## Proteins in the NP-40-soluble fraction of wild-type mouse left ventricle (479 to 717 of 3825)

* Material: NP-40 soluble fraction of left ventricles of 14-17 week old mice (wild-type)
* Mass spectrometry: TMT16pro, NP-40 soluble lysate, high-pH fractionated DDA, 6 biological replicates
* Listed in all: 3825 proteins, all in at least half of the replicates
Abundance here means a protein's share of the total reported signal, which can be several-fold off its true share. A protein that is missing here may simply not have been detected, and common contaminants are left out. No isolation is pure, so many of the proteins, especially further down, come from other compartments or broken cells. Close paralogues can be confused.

479. Tpp2 Tripeptidyl-peptidase 2  0.036%, annotated in: cytoplasm and nucleus
480. Rpl37a Large ribosomal subunit protein eL43  0.036%, annotated in: cytoplasm
481. Rps27a Ubiquitin-ribosomal protein eS31 fusion protein  0.035%, annotated in: cytoplasm and nucleus
482. Gyg1 Glycogenin-1  0.035%, annotated in: cytoplasm and nucleus
483. Ptpn11 Tyrosine-protein phosphatase non-receptor type 11  0.035%, annotated in: cytoplasm
484. Cpne3 Copine-3  0.035%, annotated in: nucleus and cytoplasm
485. Numa1 Nuclear mitotic apparatus protein 1  0.035%, annotated in: nucleus and nucleoplasm
486. Rpl23a Large ribosomal subunit protein uL23  0.035%, annotated in: cytoplasm and nucleus
487. Filip1 Filamin-A-interacting protein 1  0.035%, annotated in: cytoplasm and cytoskeleton
488. Cul1 Cullin-1  0.035%
489. Cast Calpastatin  0.035%
490. Dnm2 Dynamin-2  0.035%, annotated in: cytoplasm and cytoskeleton
491. Ctnna1 Catenin alpha-1  0.035%, annotated in: cytoplasm and cytoskeleton
492. Rplp0 Large ribosomal subunit protein uL10  0.034%, annotated in: nucleus and cytoplasm
493. Sptb Spectrin beta chain, erythrocytic  0.034%, annotated in: cytoplasm and cytoskeleton
494. Farsa Phenylalanine--tRNA ligase alpha subunit  0.034%, annotated in: cytoplasm
495. Rps25 Small ribosomal subunit protein eS25  0.034%, annotated in: cytoplasm
496. Dnaja3 DnaJ homolog subfamily A member 3, mitochondrial  0.034%, annotated in: mitochondrion and cytoplasm
497. Samm50 Sorting and assembly machinery component 50 homolog  0.034%, annotated in: mitochondrion and cytoplasm
498. Vps35 Vacuolar protein sorting-associated protein 35  0.034%, annotated in: cytoplasm and membrane
499. Park7 Parkinson disease protein 7 homolog  0.034%, annotated in: cell membrane and cytoplasm
500. Idh1 Isocitrate dehydrogenase [NADP] cytoplasmic  0.034%, annotated in: cytoplasm and cytosol
501. Coq10a Coenzyme Q10A  0.034%
502. Dync1i2 Cytoplasmic dynein 1 intermediate chain 2  0.034%, annotated in: cytoplasm and cytoskeleton
503. Suox Sulfite oxidase, mitochondrial  0.034%, annotated in: mitochondrion
504. Eef1a1 Elongation factor 1-alpha 1  0.034%, annotated in: cytoplasm and nucleus
505. Pkp2 Plakophilin-2  0.033%, annotated in: nucleus and cell junction
506. Rtcb RNA-splicing ligase RtcB homolog  0.033%, annotated in: nucleus and cytoplasm
507. Map7d1 MAP7 domain-containing protein 1  0.033%, annotated in: cytoplasm and cytoskeleton
508. Bzw2 eIF5-mimic protein 1  0.033%, annotated in: cytoplasm
509. Fbxo40 F-box only protein 40  0.033%, annotated in: cytoplasm
510. Mrps5 Small ribosomal subunit protein uS5m  0.033%, annotated in: mitochondrion
511. Capn1 Calpain-1 catalytic subunit  0.033%, annotated in: cytoplasm and cell membrane
512. Ywhaz 14-3-3 protein zeta/delta  0.033%, annotated in: cytoplasm and melanosome
513. Abcf2 ATP-binding cassette sub-family F member 2  0.033%
514. Mlycd Malonyl-CoA decarboxylase, mitochondrial  0.033%, annotated in: cytoplasm and mitochondrion
515. Ndufs4 NADH dehydrogenase [ubiquinone] iron-sulfur protein 4, mitochondrial  0.033%, annotated in: mitochondrion
516. Fyco1 FYVE and coiled-coil domain-containing protein 1  0.033%, annotated in: cytoplasmic vesicle and autophagosome
517. Atic Bifunctional purine biosynthesis protein ATIC  0.033%, annotated in: cytoplasm and cytosol
518. Hmgb2 High mobility group protein B2  0.032%, annotated in: nucleus and chromosome
519. Ndufb11 NADH dehydrogenase [ubiquinone] 1 beta subcomplex subunit 11, mitochondrial  0.032%, annotated in: mitochondrion
520. Ptcd3 Small ribosomal subunit protein mS39  0.032%, annotated in: mitochondrion
521. Vars1 Valine--tRNA ligase  0.032%
522. Gys1 Glycogen [starch] synthase, muscle  0.032%
523. Sec23a Protein transport protein Sec23A  0.032%, annotated in: cytoplasmic vesicle and copii-coated vesicle membrane
524. Lnpep Leucyl-cystinyl aminopeptidase  0.032%, annotated in: cell membrane and endomembrane system
525. Ppp2r5a Serine/threonine-protein phosphatase 2A 56 kDa regulatory subunit alpha isoform  0.032%, annotated in: cytoplasm and nucleus
526. Xdh Xanthine dehydrogenase/oxidase  0.032%, annotated in: cytoplasm and peroxisome
527. Hsd17b10 3-hydroxyacyl-CoA dehydrogenase type-2  0.032%, annotated in: mitochondrion
528. Grpel1 GrpE protein homolog 1, mitochondrial  0.032%, annotated in: mitochondrion
529. Uqcrq Cytochrome b-c1 complex subunit 8  0.032%, annotated in: mitochondrion
530. Cttn Src substrate cortactin  0.031%, annotated in: cytoplasm and cytoskeleton
531. Adk Adenosine kinase  0.031%, annotated in: nucleus and cytoplasm
532. Hnrnpk Heterogeneous nuclear ribonucleoprotein K  0.031%, annotated in: cytoplasm and nucleus
533. Rars1 Arginine--tRNA ligase, cytoplasmic  0.031%, annotated in: cytoplasm and cytosol
534. Cbr4 3-oxoacyl-[acyl-carrier-protein] reductase  0.031%, annotated in: mitochondrion
535. Hnrnpa1 Heterogeneous nuclear ribonucleoprotein A1  0.031%, annotated in: nucleus and cytoplasm
536. Coro1c Coronin-1C  0.031%, annotated in: cell membrane and cell projection
537. Gc Vitamin D-binding protein  0.031%, annotated in: secreted
538. Pdia4 Protein disulfide-isomerase A4  0.031%, annotated in: endoplasmic reticulum and melanosome
539. Eif3b Eukaryotic translation initiation factor 3 subunit B  0.031%, annotated in: cytoplasm and stress granule
540. Psmc3 26S proteasome regulatory subunit 6A  0.031%, annotated in: cytoplasm and nucleus
541. Stip1 Stress-induced-phosphoprotein 1  0.031%, annotated in: cytoplasm and nucleus
542. Mthfd1 C-1-tetrahydrofolate synthase, cytoplasmic  0.031%, annotated in: cytoplasm
543. Acox1 Peroxisomal acyl-coenzyme A oxidase 1  0.03%, annotated in: peroxisome
544. Cul5 Cullin-5  0.03%, annotated in: nucleus
545. Dcn Decorin  0.03%, annotated in: secreted and extracellular space
546. Ablim1 Actin-binding LIM protein 1  0.03%, annotated in: cytoplasm and cytoskeleton
547. Nceh1 Neutral cholesterol ester hydrolase 1  0.03%, annotated in: cell membrane and microsome
548. Abcb8 Mitochondrial potassium channel ATP-binding subunit  0.03%, annotated in: mitochondrion
549. Srsf6 Serine/arginine-rich splicing factor 6  0.03%, annotated in: nucleus
550. Mrpl3 Large ribosomal subunit protein uL3m  0.03%, annotated in: mitochondrion
551. Kars1 Lysine--tRNA ligase  0.03%, annotated in: cytoplasm and cytosol
552. Ap2m1 AP-2 complex subunit mu  0.03%, annotated in: cell membrane and membrane
553. Ppp1cb Serine/threonine-protein phosphatase PP1-beta catalytic subunit  0.03%, annotated in: cytoplasm and nucleus
554. Pcbp2 Poly(rC)-binding protein 2  0.03%, annotated in: nucleus and cytoplasm
555. Slc25a11 Mitochondrial 2-oxoglutarate/malate carrier protein  0.03%, annotated in: mitochondrion
556. Rps19 Small ribosomal subunit protein eS19  0.03%, annotated in: cytoplasm and nucleus
557. Iars1 Isoleucine--tRNA ligase, cytoplasmic  0.03%, annotated in: cytoplasm and cytosol
558. Ppib Peptidyl-prolyl cis-trans isomerase B  0.03%, annotated in: endoplasmic reticulum and melanosome
559. Lama4 Laminin subunit alpha-4  0.03%, annotated in: secreted and extracellular space
560. Nudc Nuclear migration protein nudC  0.03%, annotated in: cytoplasm and cytoskeleton
561. Coq5 2-methoxy-6-polyprenyl-1,4-benzoquinol methylase, mitochondrial  0.03%, annotated in: mitochondrion
562. Dpysl2 Dihydropyrimidinase-related protein 2  0.03%, annotated in: cytoplasm and cytosol
563. Eif2s1 Eukaryotic translation initiation factor 2 subunit 1  0.03%, annotated in: cytoplasm and stress granule
564. Huwe1 E3 ubiquitin-protein ligase HUWE1  0.03%, annotated in: cytoplasm and nucleus
565. Clasp1 CLIP-associating protein 1  0.03%, annotated in: cytoplasm and cytoskeleton
566. Rmdn1 Regulator of microtubule dynamics protein 1  0.029%, annotated in: cytoplasm and cytoskeleton
567. Gstk1 Glutathione S-transferase kappa 1  0.029%, annotated in: mitochondrion
568. Syncrip Heterogeneous nuclear ribonucleoprotein Q  0.029%, annotated in: nucleus and nucleoplasm
569. Hagh Hydroxyacylglutathione hydrolase, mitochondrial  0.029%, annotated in: mitochondrion and cytoplasm
570. Rps6 Small ribosomal subunit protein eS6  0.029%, annotated in: cytoplasm and nucleus
571. Rab6a Ras-related protein Rab-6A  0.029%, annotated in: Golgi and cytoplasmic vesicle
572. Itih1 Inter-alpha-trypsin inhibitor heavy chain H1  0.029%, annotated in: secreted
573. Klkb1 Plasma kallikrein  0.029%, annotated in: secreted
574. Pdcd6ip Programmed cell death 6-interacting protein  0.029%, annotated in: cytoplasm and cytosol
575. Blvrb Flavin reductase (NADPH)  0.029%, annotated in: cytoplasm
576. Asph Aspartyl/asparaginyl beta-hydroxylase  0.029%, annotated in: endoplasmic reticulum and sarcoplasmic reticulum membrane
577. C5 Complement C5  0.029%, annotated in: secreted and target cell membrane
578. Rpl10a Large ribosomal subunit protein uL1  0.029%, annotated in: cytoplasm
579. Esd S-formylglutathione hydrolase  0.029%, annotated in: cytoplasm and cytoplasmic vesicle
580. P4hb Protein disulfide-isomerase  0.029%, annotated in: endoplasmic reticulum and melanosome
581. Rpl28 Large ribosomal subunit protein eL28  0.029%, annotated in: cytoplasm
582. Sbds Ribosome maturation protein SBDS  0.029%, annotated in: cytoplasm and nucleus
583. Usp9x Ubiquitin carboxyl-terminal hydrolase 9X  0.029%, annotated in: cytoplasm and cytosol
584. Thbs1 Thrombospondin-1  0.028%, annotated in: secreted and cell surface
585. Serpinf2 Alpha-2-antiplasmin  0.028%, annotated in: secreted
586. Epb41l2 Band 4.1-like protein 2  0.028%, annotated in: cytoplasm and cytoskeleton
587. Apoh Beta-2-glycoprotein 1  0.028%, annotated in: secreted
588. Scp2 Sterol carrier protein 2  0.028%, annotated in: cytoplasm and peroxisome
589. Acot7 Cytosolic acyl coenzyme A thioester hydrolase  0.028%, annotated in: cytoplasm and cytosol
590. Pacsin3 Protein kinase C and casein kinase II substrate protein 3  0.028%, annotated in: cytoplasm and cell membrane
591. Kpnb1 Importin subunit beta-1  0.028%, annotated in: cytoplasm and nucleus
592. Acacb Acetyl-CoA carboxylase 2  0.028%, annotated in: mitochondrion
593. Bsg Basigin  0.028%, annotated in: cell membrane and photoreceptor inner segment
594. Lap3 Cytosol aminopeptidase  0.028%, annotated in: cytoplasm
595. Ipo5 Importin-5  0.028%, annotated in: cytoplasm and nucleus
596. Bckdhb 2-oxoisovalerate dehydrogenase subunit beta, mitochondrial  0.028%, annotated in: mitochondrion
597. Cenpv Centromere protein V  0.028%, annotated in: chromosome and centromere
598. Ankrd1 Ankyrin repeat domain-containing protein 1  0.028%, annotated in: nucleus
599. Rpl14 Large ribosomal subunit protein eL14  0.028%, annotated in: cytoplasm
600. Rpn1 Dolichyl-diphosphooligosaccharide--protein glycosyltransferase subunit 1  0.028%, annotated in: endoplasmic reticulum
601. Paics Bifunctional phosphoribosylaminoimidazole carboxylase/phosphoribosylaminoimidazole succinocarboxamide synthetase  0.028%
602. Ppp5c Serine/threonine-protein phosphatase 5  0.028%, annotated in: nucleus and cytoplasm
603. Rpl12 Large ribosomal subunit protein uL11  0.028%, annotated in: cytoplasm
604. Pdk2 [Pyruvate dehydrogenase (acetyl-transferring)] kinase isozyme 2, mitochondrial  0.028%, annotated in: mitochondrion
605. Actn1 Alpha-actinin-1  0.028%, annotated in: cytoplasm and cytoskeleton
606. Top1 DNA topoisomerase 1  0.028%, annotated in: nucleus and nucleolus
607. Copb2 Coatomer subunit beta'  0.028%, annotated in: cytoplasm and cytosol
608. Ckap5 Cytoskeleton-associated protein 5  0.027%, annotated in: cytoplasm and cytoskeleton
609. Gsr Glutathione reductase, mitochondrial  0.027%, annotated in: mitochondrion and cytoplasm
610. Hnrnpc Heterogeneous nuclear ribonucleoproteins C1/C2  0.027%, annotated in: nucleus
611. Fhl1 Four and a half LIM domains protein 1  0.027%, annotated in: cytoplasm and nucleus
612. Tfam Transcription factor A, mitochondrial  0.027%, annotated in: mitochondrion and nucleus
613. Slk STE20-like serine/threonine-protein kinase  0.027%, annotated in: cytoplasm
614. Dnpep Aspartyl aminopeptidase  0.027%, annotated in: cytoplasm
615. Aldh7a1 Alpha-aminoadipic semialdehyde dehydrogenase  0.027%, annotated in: cytoplasm and cytosol
616. Pnpt1 Polyribonucleotide nucleotidyltransferase 1, mitochondrial  0.027%, annotated in: cytoplasm and mitochondrion
617. Picalm Phosphatidylinositol-binding clathrin assembly protein  0.027%, annotated in: cell membrane and membrane
618. Ranbp2 E3 SUMO-protein ligase RanBP2  0.027%, annotated in: nucleus and nuclear pore complex
619. Nsf Vesicle-fusing ATPase  0.027%, annotated in: cytoplasm
620. Septin7 Septin-7  0.027%, annotated in: cytoplasm and chromosome
621. Tuba8 Tubulin alpha-8 chain  0.027%, annotated in: cytoplasm and cytoskeleton
622. Psma3 Proteasome subunit alpha type-3  0.027%, annotated in: cytoplasm and nucleus
623. Cdc42 Cell division control protein 42 homolog  0.027%, annotated in: cell membrane and midbody
624. Ndufa10 NADH dehydrogenase [ubiquinone] 1 alpha subcomplex subunit 10, mitochondrial  0.027%, annotated in: mitochondrion
625. Prdx5 Peroxiredoxin-5, mitochondrial  0.027%, annotated in: mitochondrion and cytoplasm
626. Slmap Sarcolemmal membrane-associated protein  0.027%, annotated in: cell membrane and sarcolemma
627. Ssb Lupus La protein homolog  0.027%, annotated in: nucleus
628. Adss1 Adenylosuccinate synthetase isozyme 1  0.027%, annotated in: cytoplasm and membrane
629. Larp1 La-related protein 1  0.027%, annotated in: cytoplasm and cytoplasmic granule
630. Eea1 Early endosome antigen 1  0.027%, annotated in: cytoplasm and early endosome membrane
631. Vps13d Vacuolar protein sorting 13D  0.027%
632. Cand1 Cullin-associated NEDD8-dissociated protein 1  0.027%, annotated in: cytoplasm and nucleus
633. Ckap4 Cytoskeleton-associated protein 4  0.027%, annotated in: endoplasmic reticulum and cell membrane
634. F13a1 Coagulation factor XIII A chain  0.027%, annotated in: cytoplasm and secreted
635. Bcap31 B-cell receptor-associated protein 31  0.027%, annotated in: endoplasmic reticulum
636. Oplah 5-oxoprolinase  0.026%, annotated in: cytoplasm and cytosol
637. Eif2s3x Eukaryotic translation initiation factor 2 subunit 3, X-linked  0.026%, annotated in: cytoplasm and cytosol
638. Rras2 Ras-related protein R-Ras2  0.026%, annotated in: cell membrane and Golgi
639. Gpx3 Glutathione peroxidase 3  0.026%, annotated in: secreted
640. Pfkl ATP-dependent 6-phosphofructokinase, liver type  0.026%, annotated in: cytoplasm
641. Prkag1 5'-AMP-activated protein kinase subunit gamma-1  0.026%
642. Gja1 Gap junction alpha-1 protein  0.026%, annotated in: cell membrane and cell junction
643. Bcat2 Branched-chain-amino-acid aminotransferase, mitochondrial  0.026%, annotated in: mitochondrion
644. Hectd1 E3 ubiquitin-protein ligase HECTD1  0.026%
645. Gnb2 Guanine nucleotide-binding protein G(I)/G(S)/G(T) subunit beta-2  0.026%, annotated in: cytoplasm and perinuclear region
646. Ahsa1 Activator of 90 kDa heat shock protein ATPase homolog 1  0.026%, annotated in: cytoplasm and cytosol
647. Sqor Sulfide:quinone oxidoreductase, mitochondrial  0.026%, annotated in: mitochondrion
648. Acsf3 Malonate--CoA ligase ACSF3, mitochondrial  0.026%, annotated in: mitochondrion
649. Rps23 Small ribosomal subunit protein uS12  0.026%, annotated in: cytoplasm and cytosol
650. Rpl27a Large ribosomal subunit protein uL15  0.026%, annotated in: cytoplasm
651. Mylk Myosin light chain kinase, smooth muscle  0.026%, annotated in: cytoplasm and cell projection
652. Arpc2 Actin-related protein 2/3 complex subunit 2  0.026%, annotated in: cytoplasm and cytoskeleton
653. Hnrnpd Heterogeneous nuclear ribonucleoprotein D0  0.026%, annotated in: nucleus and cytoplasm
654. Acot13 Acyl-coenzyme A thioesterase 13  0.026%, annotated in: cytoplasm and cytosol
655. Lmnb1 Lamin-B1  0.026%, annotated in: nucleus
656. Ppp2ca Serine/threonine-protein phosphatase 2A catalytic subunit alpha isoform  0.025%, annotated in: cytoplasm and nucleus
657. Ighg2b Immunoglobulin heavy constant gamma 2B  0.025%, annotated in: cell membrane and secreted
658. Cryab Alpha-crystallin B chain  0.025%, annotated in: cytoplasm and cytosol
659. Serpina1b Alpha-1-antitrypsin 1-2  0.025%, annotated in: secreted
660. Upf1 Regulator of nonsense transcripts 1  0.025%, annotated in: cytoplasm and p-body
661. Mypn Myopalladin  0.025%, annotated in: cytoplasm and nucleus
662. Atpaf1 ATP synthase mitochondrial F1 complex assembly factor 1  0.025%, annotated in: mitochondrion
663. Srsf2 Serine/arginine-rich splicing factor 2  0.025%, annotated in: nucleus and nucleoplasm
664. Obsl1 Obscurin-like protein 1  0.025%, annotated in: cytoplasm and perinuclear region
665. Ctnnd1 Catenin delta-1  0.025%, annotated in: cell junction and adherens junction
666. Atad3a ATPase family AAA domain-containing protein 3A  0.025%, annotated in: mitochondrion
667. Aars1 Alanine--tRNA ligase, cytoplasmic  0.025%, annotated in: cytoplasm and nucleus
668. Myl3 Myosin light chain 3  0.025%
669. Ank3 Ankyrin-3  0.025%, annotated in: cytoplasm and cytoskeleton
670. Plin2 Perilipin-2  0.024%, annotated in: membrane and lipid droplet
671. H1-0 Histone H1.0  0.024%, annotated in: nucleus and chromosome
672. Glod4 Glyoxalase domain-containing protein 4  0.024%, annotated in: mitochondrion
673. Anxa7 Annexin A7  0.024%
674. Rack1 Small ribosomal subunit protein RACK1  0.024%, annotated in: cell membrane and cytoplasm
675. Rps15 Small ribosomal subunit protein uS19  0.024%, annotated in: cytoplasm
676. Abcd3 ATP-binding cassette sub-family D member 3  0.024%, annotated in: peroxisome
677. Ube2n Ubiquitin-conjugating enzyme E2 N  0.024%, annotated in: nucleus and cytoplasm
678. Fhod3 FH1/FH2 domain-containing protein 3  0.024%, annotated in: cytoplasm and cytoskeleton
679. Adsl Adenylosuccinate lyase  0.024%
680. Tpm3 Tropomyosin alpha-3 chain  0.024%, annotated in: cytoplasm and cytoskeleton
681. Psmc4 26S proteasome regulatory subunit 6B  0.024%, annotated in: cytoplasm and nucleus
682. Oat Ornithine aminotransferase, mitochondrial  0.024%, annotated in: mitochondrion
683. Tjp1 Tight junction protein 1  0.024%, annotated in: cell membrane and cell junction
684. Tpr Nucleoprotein TPR  0.024%, annotated in: nucleus and nuclear pore complex
685. Gmpr GMP reductase 1  0.024%
686. Mgll Monoglyceride lipase  0.024%, annotated in: cytoplasm and cytosol
687. Rpl22 Large ribosomal subunit protein eL22  0.024%, annotated in: cytoplasm
688. Atp5mf ATP synthase F(0) complex subunit f, mitochondrial  0.023%, annotated in: mitochondrion
689. Apeh Acylamino-acid-releasing enzyme  0.023%, annotated in: cytoplasm
690. Por NADPH--cytochrome P450 reductase  0.023%, annotated in: endoplasmic reticulum
691. Pdp1 [Pyruvate dehydrogenase [acetyl-transferring]]-phosphatase 1, mitochondrial  0.023%, annotated in: mitochondrion
692. Myh3 Myosin-3  0.023%, annotated in: cytoplasm and myofibril
693. Pxdn Peroxidasin homolog  0.023%, annotated in: secreted and extracellular space
694. FAM120A Constitutive coactivator of PPAR-gamma-like protein 1  0.023%, annotated in: cytoplasm and cell membrane
695. Mrpl1 Large ribosomal subunit protein uL1m  0.023%, annotated in: mitochondrion
696. Cfl2 Cofilin-2  0.023%, annotated in: nucleus and cytoplasm
697. Nqo1 NAD(P)H dehydrogenase [quinone] 1  0.023%, annotated in: cytoplasm and cytosol
698. Myh11 Myosin-11  0.023%, annotated in: melanosome and cytoplasm
699. Ptgr3 Prostaglandin reductase-3  0.023%, annotated in: peroxisome
700. Srsf3 Serine/arginine-rich splicing factor 3  0.023%, annotated in: nucleus and cytoplasm
701. Rps14 Small ribosomal subunit protein uS11  0.023%, annotated in: cytoplasm and nucleus
702. Ralb Ras-related protein Ral-B  0.023%, annotated in: cell membrane and midbody
703. Uso1 General vesicular transport factor p115  0.023%, annotated in: cytoplasm and cytosol
704. Mmaa Methylmalonic aciduria type A homolog, mitochondrial  0.023%, annotated in: mitochondrion and cytoplasm
705. Rpl10 Large ribosomal subunit protein uL16  0.023%, annotated in: cytoplasm
706. Hnrnpa3 Heterogeneous nuclear ribonucleoprotein A3  0.023%, annotated in: nucleus
707. Mfn1 Mitofusin-1  0.023%, annotated in: mitochondrion
708. Ces1d Carboxylesterase 1D  0.023%, annotated in: endoplasmic reticulum and cytoplasm
709. Ank1 Ankyrin-1  0.022%, annotated in: cytoplasm and cytoskeleton
710. Yars1 Tyrosine--tRNA ligase, cytoplasmic  0.022%, annotated in: cytoplasm and nucleus
711. Gtf2i General transcription factor II-I  0.022%, annotated in: cytoplasm and nucleus
712. Vps13c Intermembrane lipid transfer protein VPS13C  0.022%, annotated in: mitochondrion and lipid droplet
713. H4c1 Histone H4  0.022%, annotated in: nucleus and chromosome
714. Ppp1r3a Protein phosphatase 1 regulatory subunit 3A  0.022%, annotated in: membrane
715. Fbln5 Fibulin-5  0.022%, annotated in: secreted and extracellular space
716. Eif4a2 Eukaryotic initiation factor 4A-II  0.022%
717. Ssbp1 Single-stranded DNA-binding protein, mitochondrial  0.022%, annotated in: mitochondrion